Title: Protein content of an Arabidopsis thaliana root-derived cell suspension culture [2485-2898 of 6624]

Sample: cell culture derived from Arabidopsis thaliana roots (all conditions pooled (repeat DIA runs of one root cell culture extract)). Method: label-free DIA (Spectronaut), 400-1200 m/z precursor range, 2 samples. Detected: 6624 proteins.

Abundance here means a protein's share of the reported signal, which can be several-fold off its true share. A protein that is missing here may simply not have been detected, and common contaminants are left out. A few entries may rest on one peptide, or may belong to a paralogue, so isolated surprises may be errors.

2485. Serine hydroxymethyltransferase 5 (SHM5) — 74 ppm
2486. Vacuolar protein-sorting-associated protein 11 homolog (VPS11) — 74 ppm
2487. Cullin-4 (CUL4) — 74 ppm
2488. 31 kDa ribonucleoprotein, chloroplastic (CP31A) — 74 ppm
2489. Acyl-CoA N-acyltransferases (NAT) superfamily protein (At1g21770) — 74 ppm
2490. AT4G38920.2 — 74 ppm
2491. Magnesium protoporphyrin IX methyltransferase, chloroplastic (CHLM) — 74 ppm
2492. AT-hook motif nuclear-localized protein 6 (AHL6) — 74 ppm
2493. Protein LIGHT-DEPENDENT SHORT HYPOCOTYLS 3 (LSH3) — 74 ppm
2494. Peptidyl-prolyl cis-trans isomerase FKBP12 (FKBP12) — 74 ppm
2495. AT4G15020.1 — 74 ppm
2496. Aldo/keto reductase family protein (At5g62420) — 74 ppm
2497. Two pore calcium channel protein 1 (TPC1) — 74 ppm
2498. 3-oxoacyl-[acyl-carrier-protein] synthase II, chloroplastic (KAS2) — 74 ppm
2499. NAD(P)-binding Rossmann-fold superfamily protein (At3g20790) — 74 ppm
2500. AT5G65760.1 — 73 ppm
2501. Large ribosomal subunit protein mL102 (rPPR5) (At2g37230) — 73 ppm
2502. Receptor-like kinase TMK3 (TMK3) — 73 ppm
2503. Mitochondrial import inner membrane translocase subunit TIM23-2 (TIM23-2) — 73 ppm
2504. Probable aquaporin PIP2-5 (PIP2-5) — 73 ppm
2505. Mitochondrial outer membrane import complex protein METAXIN (MTX1) — 73 ppm
2506. Aspartokinase 1, chloroplastic (AK1) — 73 ppm
2507. Cellulose synthase-like protein E1 (CSLE1) — 73 ppm
2508. NifU-like protein 5, mitochondrial (NIFU5) — 73 ppm
2509. CRL1 (At2g33590) — 73 ppm
2510. (thale cress) hypothetical protein (At1g03030) — 73 ppm
2511. ATP-dependent Clp protease proteolytic subunit-related protein 3, chloroplastic (CLPR3) — 73 ppm
2512. Replication factor C subunit 3 (RFC3) — 73 ppm
2513. ATP-dependent zinc metalloprotease FTSH 3, mitochondrial (FTSH3) — 73 ppm
2514. Ribulose-phosphate 3-epimerase (At1g63290) — 73 ppm
2515. Ubiquitin carboxyl-terminal hydrolase 2 (UCH2) — 73 ppm
2516. NADH dehydrogenase [ubiquinone] iron-sulfur protein 6, mitochondrial (At3g03070) — 73 ppm
2517. Beta carbonic anhydrase 3 (BCA3) — 73 ppm
2518. Uncharacterized protein At1g72480 (At1g72480) — 73 ppm
2519. (thale cress) hypothetical protein (At1g27330) — 73 ppm
2520. Receptor-like kinase TMK4 (TMK4) — 73 ppm
2521. rRNA biogenesis protein RRP5 (RRP5) — 73 ppm
2522. NADPH-dependent aldehyde reductase-like protein, chloroplastic (At3g03980) — 73 ppm
2523. N-lysine methyltransferase (At1g35780) — 73 ppm
2524. Calreticulin-3 (CRT3) — 73 ppm
2525. AT5G16260.1 — 73 ppm
2526. Squamosa promoter-binding-like protein 1 (SPL1) — 72 ppm
2527. At5g64430 (At5g64430) — 72 ppm
2528. Sulfite oxidase (SOX) — 72 ppm
2529. Aldo-keto reductase family 4 member C10 (AKR4C10) — 72 ppm
2530. 1-aminocyclopropane-1-carboxylate oxidase homolog 1 (At1g06620) — 72 ppm
2531. GDSL esterase/lipase At3g14220 (At3g14220) — 72 ppm
2532. Acyl-coenzyme A oxidase 3, peroxisomal (ACX3) — 72 ppm
2533. HXXXD-type acyl-transferase family protein (At5g02890) — 72 ppm
2534. Enhancer of rudimentary homolog (At5g10810) — 72 ppm
2535. WAS/WASL-interacting family protein (At1g55160) — 72 ppm
2536. AP-4 complex subunit epsilon (At1g31730) — 72 ppm
2537. Tubulin gamma-1 chain (TUBG1) — 72 ppm
2538. Acyl-CoA-binding domain-containing protein 6 (ACBP6) — 72 ppm
2539. TIP41-like protein (TIP41L) — 72 ppm
2540. 1,4-alpha-glucan-branching enzyme 2-1, chloroplastic/amyloplastic (SBE2.1) — 72 ppm
2541. Chaperone protein ClpC1, chloroplastic (CLPC1) — 72 ppm
2542. At1g64850/F13O11_15 (At1g64850) — 72 ppm
2543. Conserved oligomeric Golgi complex subunit 7 (COG7) — 72 ppm
2544. Vacuolar protein sorting-associated protein 35A (VPS35A) — 72 ppm
2545. Glucan endo-1,3-beta-glucosidase 2 (At1g66250) — 72 ppm
2546. Small ribosomal subunit protein eS25w (RPS25E) — 72 ppm
2547. GDSL esterase/lipase At5g55050 (At5g55050) — 72 ppm
2548. Serine/threonine-protein phosphatase PP-X isozyme 1 (PPX1) — 72 ppm
2549. AT3G13200.1 — 72 ppm
2550. Protein SPIRRIG (SPI) — 72 ppm
2551. Cytochrome b-c1 complex subunit 6-1, mitochondrial (QCR6-1) — 72 ppm
2552. AT3G05990.1 — 71 ppm
2553. DEAD-box ATP-dependent RNA helicase 7 (RH7) — 71 ppm
2554. Protein VAC14 homolog (VAC14) — 71 ppm
2555. Bifunctional D-cysteine desulfhydrase/1-aminocyclopropane-1-carboxylate deaminase, mitochondrial (DCD) — 71 ppm
2556. AP-2 complex subunit sigma (AP17) — 71 ppm
2557. Probable protein phosphatase 2C 80 (At5g66720) — 71 ppm
2558. Uncharacterized protein At2g22400 (At2g22400) — 71 ppm
2559. ER membrane protein complex subunit 7 homolog (At4g32130) — 71 ppm
2560. Dual specificity protein kinase YAK1 homolog (YAK1) — 71 ppm
2561. Protein VASCULAR ASSOCIATED DEATH 1, chloroplastic (VAD1) — 71 ppm
2562. Outer envelope pore protein 16-1, chloroplastic (OEP161) — 71 ppm
2563. U1 small nuclear ribonucleoprotein 70 kDa (RNU1) — 71 ppm
2564. La-related protein 1A (LARP1A) — 71 ppm
2565. Pyridine nucleotide-disulfide oxidoreductase domain-containing protein 2 (At5g49555) — 71 ppm
2566. DEAD-box ATP-dependent RNA helicase 21 (RH21) — 71 ppm
2567. Protein phosphatase 1 regulatory inhibitor subunit PPP1R7 homolog (At5g19680) — 71 ppm
2568. Cathepsin B-like protease 3 (CATHB3) — 71 ppm
2569. Uncharacterized protein At2g07360 (At2g07360) — 71 ppm
2570. GrpE protein homolog 1, mitochondrial (Mge1) — 71 ppm
2571. Serine/threonine protein phosphatase 2A regulatory subunit B''alpha (B''ALPHA) — 71 ppm
2572. Xyloglucan endotransglucosylase/hydrolase protein 22 (XTH22) — 71 ppm
2573. Heat shock 70 kDa protein 16 (HSP70-16) — 71 ppm
2574. Auxin-responsive GH3 family protein (At5g13360) — 71 ppm
2575. Thioredoxin F2, chloroplastic (At5g16400) — 71 ppm
2576. Sm-like protein LSM2 (LSM2) — 71 ppm
2577. Probable cinnamyl alcohol dehydrogenase 9 (CAD9) — 71 ppm
2578. Exocyst complex component SEC15B (SEC15B) — 71 ppm
2579. Kinetochore protein NUF2 homolog (NUF2) — 71 ppm
2580. Small ribosomal subunit protein mS47 (At4g31810) — 70 ppm
2581. Protein IQ-DOMAIN 31 (IQD31) — 70 ppm
2582. Ribokinase (RBSK) — 70 ppm
2583. Serine/arginine-rich splicing factor RSZ22A (RSZ22A) — 70 ppm
2584. AT5G14540 protein (At5g14540) — 70 ppm
2585. Uridine/cytidine kinase UKL1, chloroplastic (UKL1) — 70 ppm
2586. Amyrin synthase LUP2 (LUP2) — 70 ppm
2587. Glutamate decarboxylase 2 (GAD2) — 70 ppm
2588. Sister-chromatid cohesion protein 3 (SCC3) — 70 ppm
2589. Regulator of chromosome condensation (RCC1) family protein (At1g19880) — 70 ppm
2590. Cullin-1 (CUL1) — 70 ppm
2591. Mechanosensitive ion channel protein 1, mitochondrial (MSL1) — 70 ppm
2592. Mitochondrial import inner membrane translocase subunit TIM50 (TIM50) — 70 ppm
2593. Ketose-bisphosphate aldolase class-II family protein (At1g18270) — 70 ppm
2594. Cyclin-dependent kinase A-1 (CDKA-1) — 70 ppm
2595. U1 small nuclear ribonucleoprotein A (U1A) — 70 ppm
2596. AT5G19290.1 — 70 ppm
2597. Long chain acyl-CoA synthetase 6, peroxisomal (LACS6) — 70 ppm
2598. Translocase of chloroplast 159, chloroplastic (TOC159) — 70 ppm
2599. Abscisic acid receptor PYL2 (PYL2) — 70 ppm
2600. Phytochrome-associated serine/threonine-protein phosphatase 3 (FYPP3) — 70 ppm
2601. Alpha/beta-Hydrolases superfamily protein (At5g25770) — 70 ppm
2602. Trafficking protein particle complex subunit (At5g58030) — 70 ppm
2603. Alanine--tRNA ligase, chloroplastic/mitochondrial (EMB86) — 70 ppm
2604. Haloacid dehalogenase-like hydrolase domain-containing protein At2g33255 (At2g33255) — 69 ppm
2605. Ras-related protein RABA2d (RABA2D) — 69 ppm
2606. Glucan endo-1,3-beta-glucosidase 4 (At3g13560) — 69 ppm
2607. AT-hook motif nuclear-localized protein 11 (AHL11) — 69 ppm
2608. L-arabinokinase (ARA1) — 69 ppm
2609. Conserved oligomeric Golgi complex subunit 8 (COG8) — 69 ppm
2610. non-specific serine/threonine protein kinase (At3g63260) — 69 ppm
2611. At1g80930/F23A5_23 (At1g80930) — 69 ppm
2612. Phytochrome B (PHYB) — 69 ppm
2613. Cysteine-rich receptor-like protein kinase 11 (CRK11) — 69 ppm
2614. Cytochrome P450 76C1 (CYP76C1) — 69 ppm
2615. Uncharacterized protein At1g21065 (At1g21065) — 69 ppm
2616. Calcium-transporting ATPase 1, endoplasmic reticulum-type (ECA1) — 69 ppm
2617. Alpha/beta-Hydrolases superfamily protein (At4g15955) — 69 ppm
2618. Nucleoid-associated protein At2g24020, chloroplastic (STIC2) — 69 ppm
2619. Long chain acyl-CoA synthetase 2 (LACS2) — 69 ppm
2620. Small ribosomal subunit protein mS80 (rPPR6) (At3g02650) — 69 ppm
2621. Pumilio homolog 6, chloroplastic (APUM6) — 69 ppm
2622. Ras-related protein RABG3f (RABG3F) — 69 ppm
2623. ADP-ribosylation factor-like protein 8b (ARL8B) — 69 ppm
2624. SNW/SKI-interacting protein (SKIP) — 69 ppm
2625. Transmembrane emp24 domain-containing protein p24delta5 (At1g21900) — 68 ppm
2626. Lipoamide acyltransferase component of branched-chain alpha-keto acid dehydrogenase complex, mitochondrial (BCE2) — 68 ppm
2627. Phosphoserine aminotransferase 2, chloroplastic (PSAT2) — 68 ppm
2628. Uncharacterized protein At5g02240 (At5g02240) — 68 ppm
2629. Protein phosphatase inhibitor 2 (I-2) — 68 ppm
2630. Probable methyltransferase PMT20 (At1g31850) — 68 ppm
2631. Branched-chain-amino-acid aminotransferase 5, chloroplastic (BCAT5) — 68 ppm
2632. Villin-4 (VLN4) — 68 ppm
2633. F-box/LRR-repeat protein At3g60040 (At3g60040) — 68 ppm
2634. Cysteine proteinase inhibitor 4 (CYS4) — 68 ppm
2635. Guanosine deaminase (GSDA) — 68 ppm
2636. Valine--tRNA ligase, chloroplastic/mitochondrial 2 (EMB2247) — 68 ppm
2637. Glyceraldehyde-3-phosphate dehydrogenase GAPCP2, chloroplastic (GAPCP2) — 68 ppm
2638. Stromal cell-derived factor 2-like protein (SDF2) — 68 ppm
2639. Nitrate reductase [NADH] 1 (NIA1) — 68 ppm
2640. ABC transporter B family member 28 (ABCB28) — 68 ppm
2641. At1g24050/T23E23_11 (At1g24050) — 68 ppm
2642. (thale cress) hypothetical protein (At5g14710) — 68 ppm
2643. Protein CASP (CASP) — 68 ppm
2644. Hydroxymethylglutaryl-CoA lyase, mitochondrial (HMGCL) — 68 ppm
2645. Protein NRT1/ PTR FAMILY 2.4 (NPF2.4) — 68 ppm
2646. GRR1-like protein 1 (GRH1) — 68 ppm
2647. UDP-glycosyltransferase 85A1 (UGT85A1) — 68 ppm
2648. Cytochrome P450 71B19 (CYP71B19) — 68 ppm
2649. DNA polymerase epsilon catalytic subunit A (POL2A) — 68 ppm
2650. Protein ROOT HAIR DEFECTIVE 3 (RHD3) — 68 ppm
2651. Homoarginine-6-hydroxylase 2-ODD-C23.1 (2ODDC23.1) — 68 ppm
2652. Probable ubiquitin conjugation factor E4 (PUB1) — 67 ppm
2653. Glutamate-1-semialdehyde 2,1-aminomutase 1, chloroplastic (GSA1) — 67 ppm
2654. Probable pre-mRNA-splicing factor ATP-dependent RNA helicase DEAH2 (At3g62310) — 67 ppm
2655. Protein KINESIN LIGHT CHAIN-RELATED 1 (KLCR1) — 67 ppm
2656. Chloride conductance regulatory protein ICln (At5g62290) — 67 ppm
2657. Allyl alcohol dehydrogenase-like protein (At3g59840) — 67 ppm
2658. Protein C2-DOMAIN ABA-RELATED 8 (CAR8) — 67 ppm
2659. ATP-dependent Clp protease ATP-binding subunit CLPT2, chloroplastic (CLPT2) — 67 ppm
2660. Chaperone protein dnaJ 13 (ATJ13) — 67 ppm
2661. non-specific serine/threonine protein kinase (At3g15220) — 67 ppm
2662. Nonsense-mediated mRNA decay factor SMG7 (SMG7) — 67 ppm
2663. Nuclear pore complex protein NUP133 (NUP133) — 67 ppm
2664. MAR-binding filament-like protein 1 (MFP1) — 67 ppm
2665. Expressed protein (At2g33845) — 67 ppm
2666. 26S proteasome regulatory subunit RPN13 (RPN13) — 67 ppm
2667. AT3G12670.1 — 67 ppm
2668. Calcium-transporting ATPase 2, plasma membrane-type (ACA2) — 67 ppm
2669. Uncharacterized protein At1g02080 (At1g02080) — 67 ppm
2670. OVARIAN TUMOR DOMAIN-containing deubiquitinating enzyme 2 (OTU2) — 67 ppm
2671. Tryptophan synthase alpha chain, chloroplastic (TSA1) — 67 ppm
2672. CLIP-associated protein (CLASP) — 67 ppm
2673. D-3-phosphoglycerate dehydrogenase 2, chloroplastic (PGDH2) — 67 ppm
2674. Conserved oligomeric Golgi complex subunit 5 (COG5) — 67 ppm
2675. Protein NTM1-like 9 (NTL9) — 67 ppm
2676. Actin-interacting protein 1-2 (AIP1-2) — 66 ppm
2677. Profilin-1 (PRF1) — 66 ppm
2678. Derlin-1 (DER1) — 66 ppm
2679. Protein VACUOLELESS1 (VCL1) — 66 ppm
2680. Pre-mRNA-splicing factor ATP-dependent RNA helicase DEAH1 (ESP3) — 66 ppm
2681. SWIB complex BAF60b domain-containing protein (At4g22360) — 66 ppm
2682. Catalase-1 (CAT1) — 66 ppm
2683. At2g43780/F18O19.11 (At2g43780) — 66 ppm
2684. Urease (URE) — 66 ppm
2685. SWI/SNF complex component SNF12 homolog (At5g14170) — 66 ppm
2686. Syntaxin-132 (SYP132) — 66 ppm
2687. DM2 domain-containing protein (At1g31760) — 66 ppm
2688. Zinc finger CCCH domain-containing protein 4 (At1g07360) — 66 ppm
2689. Vesicle-associated membrane protein 727 (VAMP727) — 66 ppm
2690. Protein CELLULOSE SYNTHASE INTERACTIVE 1 (CSI1) — 66 ppm
2691. Vacuolar protein sorting-associated protein 45 homolog (VPS45) — 66 ppm
2692. Kinesin-like protein KIN-7K, chloroplastic (KIN7K) — 66 ppm
2693. Protein CLP1 homolog (CLPS3) — 66 ppm
2694. Ribulose-5-phosphate-3-epimerase, chloroplastic (RPE) — 66 ppm
2695. DNA damage-binding protein 1b (DDB1B) — 66 ppm
2696. AT3g17900/MEB5_12 (At3g17900) — 66 ppm
2697. Pentatricopeptide repeat-containing protein At2g15690, mitochondrial (PCMP-H66) — 66 ppm
2698. Ribosomal protein L25/Gln-tRNA synthetase, anti-codon-binding domain-containing protein (At4g23620) — 66 ppm
2699. beta-galactosidase (At3g54440) — 66 ppm
2700. Anthranilate synthase alpha subunit 2, chloroplastic (ASA2) — 66 ppm
2701. Uncharacterized protein At1g25420 (At1g25420) — 66 ppm
2702. Exosome complex component RRP41 homolog (RRP41) — 66 ppm
2703. Xaa-Pro dipeptidase (At4g29490) — 66 ppm
2704. Thioredoxin M3, chloroplastic (GAT1) — 66 ppm
2705. Uncharacterized protein At5g64816 (At5g64816) — 66 ppm
2706. Transmembrane protein (At5g65440) — 66 ppm
2707. Septum site-determining protein minD homolog, chloroplastic (MIND1) — 66 ppm
2708. AAA-ATPase At3g28510 (At3g28510) — 66 ppm
2709. UDP-glycosyltransferase 73C2 (UGT73C2) — 66 ppm
2710. Deoxyhypusine hydroxylase (At3g58180) — 65 ppm
2711. Protein CHROMATIN REMODELING 24 (CHR24) — 65 ppm
2712. Trafficking protein particle complex subunit 2 (At1g80500) — 65 ppm
2713. AT4g30600/F17I23_60 (At4g30600) — 65 ppm
2714. Nuclear pore complex protein NUP50B (NUP50B) — 65 ppm
2715. Outer envelope protein 64, chloroplastic (OEP64) — 65 ppm
2716. NDR1/HIN1-like protein 12 (NHL12) — 65 ppm
2717. AT1G17210.1 — 65 ppm
2718. Oxaloacetate tautomerase FAHD1, mitochondrial (FAHD1) — 65 ppm
2719. Uncharacterized protein (At4g16180) — 65 ppm
2720. Elongator complex protein 3 (HAG3) — 65 ppm
2721. Glutathione S-transferase L2, chloroplastic (GSTL2) — 65 ppm
2722. Bifunctional UDP-glucose 4-epimerase and UDP-xylose 4-epimerase 1 (UGE1) — 65 ppm
2723. DNAJ heat shock N-terminal domain-containing protein (At1g18700) — 65 ppm
2724. (thale cress) hypothetical protein (At1g04340) — 65 ppm
2725. Large ribosomal subunit protein bL9c (At5g53070) — 65 ppm
2726. Small nuclear ribonucleoprotein SmD1b (SMD1B) — 65 ppm
2727. Small GTPase-like protein LIP2 (LIP2/LIP1) — 65 ppm
2728. AT5G16550.1 — 65 ppm
2729. ATP-dependent Clp protease proteolytic subunit-related protein 4, chloroplastic (CLPR4) — 65 ppm
2730. Hsp70-Hsp90 organizing protein 3 (HOP3) — 65 ppm
2731. Transcription factor VIP1 (VIP1) — 65 ppm
2732. Pre-mRNA cleavage factor Im 25 kDa subunit 2 (CFIS2) — 65 ppm
2733. Arginase 1, mitochondrial (ARGAH1) — 65 ppm
2734. Ubiquinone biosynthesis O-methyltransferase, mitochondrial (COQ3) — 65 ppm
2735. Membrane steroid-binding protein 1 (MSBP1) — 65 ppm
2736. Mitochondrial carnitine/acylcarnitine carrier-like protein (BOU) — 65 ppm
2737. Thiocyanate methyltransferase 1 (HOL1) — 65 ppm
2738. Putative acyl-coenzyme A oxidase 3.2, peroxisomal (ACX3.2) — 65 ppm
2739. Sm-like protein LSM6A (LSM6A) — 65 ppm
2740. Uncharacterized protein At1g15740 (At1g15740) — 65 ppm
2741. (thale cress) hypothetical protein (At4g37300) — 65 ppm
2742. Vacuolar protein sorting-associated protein 2 homolog 1 (VPS2.1) — 64 ppm
2743. COP9 signalosome complex subunit 6a (CSN6A) — 64 ppm
2744. Nuclear pore complex protein NUP160 (NUP160) — 64 ppm
2745. Calcium-dependent lipid-binding protein (CLB) — 64 ppm
2746. 5'-3' exoribonuclease 3 (XRN3) — 64 ppm
2747. Riboflavin synthase (At2g20690) — 64 ppm
2748. Callose synthase 9 (CALS9) — 64 ppm
2749. Varicose-related protein (VCR) — 64 ppm
2750. SUMO-activating enzyme subunit 2 (SAE2) — 64 ppm
2751. Translation initiation factor eIF2B subunit epsilon (At2g34970) — 64 ppm
2752. AT5G57860.1 — 64 ppm
2753. Malate dehydrogenase 1, peroxisomal (PMDH1) — 64 ppm
2754. AT-hook motif nuclear-localized protein 25 (AHL25) — 64 ppm
2755. AT4G30480.2 — 64 ppm
2756. 5'-3' exoribonuclease 4 (XRN4) — 64 ppm
2757. Protein RISC-INTERACTING CLEARING 3'-5' EXORIBONUCLEASE 1 (RICE1) — 64 ppm
2758. Bifunctional phosphatase IMPL2, chloroplastic (HISN7) — 64 ppm
2759. Small ribosomal subunit protein mL103 (rPPR7) (At4g36680) — 64 ppm
2760. Classical AGP protein (At5g11680) — 64 ppm
2761. Protein disulfide isomerase-like 1-6 (PDIL1-6) — 64 ppm
2762. E3 ubiquitin-protein ligase UPL4 (UPL4) — 64 ppm
2763. DNA binding / DNA-directed RNA polymerase (At3g13940) — 64 ppm
2764. Aldehyde dehydrogenase family 3 member H1 (ALDH3H1) — 64 ppm
2765. Histone H1.2 (At2g30620) — 64 ppm
2766. YbaK/aminoacyl-tRNA synthetase-associated domain-containing protein (At1g44835) — 64 ppm
2767. Aminoaldehyde dehydrogenase ALDH10A9, peroxisomal (ALDH10A9) — 64 ppm
2768. Electron transfer flavoprotein subunit beta, mitochondrial (ETFB) — 64 ppm
2769. High mobility group B protein 1 (HMGB1) — 64 ppm
2770. ATP-dependent zinc metalloprotease FTSH 4, mitochondrial (FTSH4) — 64 ppm
2771. At3g26990 (At3g26990) — 64 ppm
2772. FHA domain-containing protein DDL (DDL) — 63 ppm
2773. Beta-galactosidase 1 (BGAL1) — 63 ppm
2774. (thale cress) hypothetical protein (At4g17650) — 63 ppm
2775. Small ribosomal subunit protein eS30z/eS30y/eS30x (RPS30A) — 63 ppm
2776. ARF guanine-nucleotide exchange factor GNOM (GN) — 63 ppm
2777. Photosystem II stability/assembly factor HCF136, chloroplastic (HCF136) — 63 ppm
2778. GDSL esterase/lipase CPRD49 (CPRD49) — 63 ppm
2779. DNA replication licensing factor MCM5 (MCM5) — 63 ppm
2780. AR401 (At1g66680) — 63 ppm
2781. Probable protein phosphatase 2C 59 (WIN2) — 63 ppm
2782. Insulin-degrading enzyme-like 1, peroxisomal (PXM16) — 63 ppm
2783. Embryo-specific protein ATS3A (ATS3A) — 63 ppm
2784. Probable glutamyl endopeptidase, chloroplastic (GEP) — 63 ppm
2785. Probable plastid-lipid-associated protein 1, chloroplastic (PAP1) — 63 ppm
2786. Guanine nucleotide-binding protein-like NSN1 (NSN1) — 63 ppm
2787. Protein DOWNY MILDEW RESISTANCE 6 (DMR6) — 63 ppm
2788. Probable LRR receptor-like serine/threonine-protein kinase RPK1 (RPK1) — 63 ppm
2789. ABC transporter B family member 25, mitochondrial (ABCB25) — 63 ppm
2790. Ras-related protein RABA1b (RABA1B) — 63 ppm
2791. AT2G01190 protein (At2g01190) — 63 ppm
2792. Pentatricopeptide repeat-containing protein At3g47530 (PCMP-H76) — 63 ppm
2793. Quinolinate synthase, chloroplastic (QS) — 63 ppm
2794. (thale cress) hypothetical protein (At4g14930) — 63 ppm
2795. Transmembrane emp24 domain-containing protein p24beta2 (At3g07680) — 63 ppm
2796. NADP-dependent malic enzyme 4, chloroplastic (NADP-ME4) — 63 ppm
2797. Cyclin-dependent kinases regulatory subunit 2 (CKS2) — 63 ppm
2798. Transcription initiation factor TFIID subunit 9 (TAF9) — 63 ppm
2799. AT5G66860.1 — 63 ppm
2800. DnaJ (DUF3353) (At3g51140) — 62 ppm
2801. AT5G04400.1 — 62 ppm
2802. Protein INVOLVED IN DE NOVO 2 (IDN2) — 62 ppm
2803. Protein transport protein SEC13 homolog B (SEC13B) — 62 ppm
2804. Leucine-rich repeat extensin-like protein 6 (LRX6) — 62 ppm
2805. tRNA (carboxymethyluridine(34)-5-O)-methyltransferase (TRM9) — 62 ppm
2806. Probable aldo-keto reductase 5 (At1g60730) — 62 ppm
2807. (thale cress) hypothetical protein (At2g21270) — 62 ppm
2808. AT3G07720.1 — 62 ppm
2809. Transmembrane/coiled-coil protein (DUF726) (At2g18100) — 62 ppm
2810. Uncharacterized protein (At5g16950) — 62 ppm
2811. Ras-related protein RABC2a (RABC2A) — 62 ppm
2812. Ribosome-recycling factor, chloroplastic (RRF) — 62 ppm
2813. AT4G29520.1 — 62 ppm
2814. DUF7798 domain-containing protein (At2g15860) — 62 ppm
2815. Pantothenate kinase 2 (PANK2) — 62 ppm
2816. DEAD-box ATP-dependent RNA helicase 12 (RH12) — 62 ppm
2817. Cleavage and polyadenylation specificity factor subunit 2 (CPSF100) — 62 ppm
2818. At5g16040 (At5g16040) — 62 ppm
2819. Transmembrane protein, putative (DUF247) (At2g28580) — 62 ppm
2820. DNA-directed RNA polymerases II, IV and V subunit 10 (NRPB10) — 62 ppm
2821. Lipoxygenase 6, chloroplastic (LOX6) — 62 ppm
2822. Pentatricopeptide repeat-containing protein At3g15590, mitochondrial (At3g15590) — 62 ppm
2823. ABC transporter B family member 6 (ABCB6) — 62 ppm
2824. Mitochondrial import inner membrane translocase subunit TIM44-2 (TIM44-2) — 62 ppm
2825. Peroxisomal membrane protein 11E (PEX11E) — 62 ppm
2826. Subtilisin-like protease SBT1.8 (SBT1.8) — 62 ppm
2827. Adenylosuccinate lyase (At4g18440) — 62 ppm
2828. Protein NRT1/ PTR FAMILY 8.3 (NPF8.3) — 62 ppm
2829. Small COPII coat GTPase SAR1B (SAR1B) — 62 ppm
2830. DExH-box ATP-dependent RNA helicase DExH9 (MTR4) — 62 ppm
2831. Cysteine proteinase inhibitor 1 (CYS1) — 62 ppm
2832. Malonyl-CoA decarboxylase family protein (At4g04320) — 62 ppm
2833. Thiamine pyrophosphokinase 1 (TPK1) — 62 ppm
2834. Uncharacterized protein At3g18940 (At3g18940) — 62 ppm
2835. AT3G09980.1 — 61 ppm
2836. Probable hydroxyacylglutathione hydrolase 2, chloroplastic (GLX2-4) — 61 ppm
2837. Leucine-rich repeat (LRR) family protein (At5g07910) — 61 ppm
2838. Transport inhibitor response 1-like protein (At5g49980) — 61 ppm
2839. Protein STABILIZED1 (STA1) — 61 ppm
2840. Oxysterol-binding protein-related protein 3C (ORP3C) — 61 ppm
2841. Zinc finger CCCH domain-containing protein 64 (At5g56900) — 61 ppm
2842. AT1G07750 protein (At1g07750) — 61 ppm
2843. AT5G62030.1 — 61 ppm
2844. Polyadenylate-binding protein RBP47B (RBP47B) — 61 ppm
2845. Uncharacterized protein (At4g15790) — 61 ppm
2846. Vesicle-associated protein 4-2 (PVA42) — 61 ppm
2847. ACT domain-containing protein ACR10 (ACR10) — 61 ppm
2848. Aldose 1-epimerase (At3g17940) — 61 ppm
2849. Pyridoxal kinase (PK) — 61 ppm
2850. ATP-dependent Clp protease proteolytic subunit-related protein 2, chloroplastic (CLPR2) — 61 ppm
2851. SIT4 phosphatase-associated family protein (At1g30470) — 61 ppm
2852. Thiosulfate/3-mercaptopyruvate sulfurtransferase 2 (STR2) — 61 ppm
2853. Pentatricopeptide repeat-containing protein At1g02370, mitochondrial (At1g02370) — 61 ppm
2854. Folylpolyglutamate synthase (FPGS1) — 61 ppm
2855. Protein transport protein SEC23 D (SEC23D) — 61 ppm
2856. (thale cress) hypothetical protein (At1g28510) — 61 ppm
2857. Uncharacterized protein At5g15610 (At5g15610) — 61 ppm
2858. Phosphoglucan, water dikinase, chloroplastic (GWD3) — 61 ppm
2859. Dolichyl-diphosphooligosaccharide--protein glycosyltransferase subunit STT3A (STT3A) — 61 ppm
2860. AP-1 complex subunit sigma-1 (AAP19-1) — 61 ppm
2861. BAG family molecular chaperone regulator 8, chloroplastic (BAG1) — 61 ppm
2862. Phosphoserine phosphatase, chloroplastic (PSP) — 61 ppm
2863. AT1G44180.1 — 61 ppm
2864. Protein TIC 22, chloroplastic (TIC22) — 61 ppm
2865. Protein TIC 22-like, chloroplastic (TIC22L) — 61 ppm
2866. UDP-glucuronic acid decarboxylase 2 (UXS2) — 61 ppm
2867. Internal alternative NAD(P)H-ubiquinone oxidoreductase A2, mitochondrial (NDA2) — 61 ppm
2868. Potassium transporter 7 (POT7) — 61 ppm
2869. Glucan endo-1,3-beta-glucosidase 3 (At2g01630) — 60 ppm
2870. Vacuolar protein sorting-associated protein 29 (VPS29) — 60 ppm
2871. Fe2OG dioxygenase domain-containing protein (At1g35190) — 60 ppm
2872. Alba DNA/RNA-binding protein (At3g07030) — 60 ppm
2873. Probable sucrose-phosphatase 2 (SPP2) — 60 ppm
2874. Chaperone protein ClpB3, chloroplastic (CLPB3) — 60 ppm
2875. Bifunctional riboflavin kinase/FMN phosphatase (FHY) — 60 ppm
2876. Protein LATERAL ROOT PRIMORDIUM 1 (LRP1) — 60 ppm
2877. AT3G07750.1 — 60 ppm
2878. Ubiquitin carboxyl-terminal hydrolase 3 (UBP3) — 60 ppm
2879. Uncharacterized protein At2g42710 (At2g42710) — 60 ppm
2880. Probable protein phosphatase 2C 76 (At5g53140) — 60 ppm
2881. S-adenosyl-L-methionine-dependent tRNA 4-demethylwyosine synthase (TYW1) — 60 ppm
2882. Pyruvate, phosphate dikinase 1, chloroplastic (PPDK) — 60 ppm
2883. (thale cress) hypothetical protein (At5g64130) — 60 ppm
2884. Peroxisomal and mitochondrial division factor 1 (PMD1) — 60 ppm
2885. Guanine nucleotide exchange factor SPIKE 1 (SPK1) — 60 ppm
2886. Protein CTR9 homolog (VIP6) — 60 ppm
2887. E3 ubiquitin-protein ligase (At1g33490) — 60 ppm
2888. Arabinosyltransferase RRA3 (RRA3) — 60 ppm
2889. Alpha-glucan phosphorylase 1 (PHS1) — 60 ppm
2890. DNA-directed RNA polymerases II, IV and V subunit 3 (NRPB3) — 60 ppm
2891. Outer envelope pore protein 37, chloroplastic (OEP37) — 60 ppm
2892. Small ribosomal subunit protein uS4m (RPS4) — 60 ppm
2893. AT5g01210/F7J8_190 (At5g01210) — 60 ppm
2894. ABC transporter I family member 6, chloroplastic (ABCI6) — 60 ppm
2895. Beta-galactosidase 10 (BGAL10) — 60 ppm
2896. Serine carboxypeptidase-like 46 (SCPL46) — 60 ppm
2897. ATP-citrate synthase beta chain protein 2 (ACLB-2) — 59 ppm
2898. AT5G57460 protein (At5g57460) — 59 ppm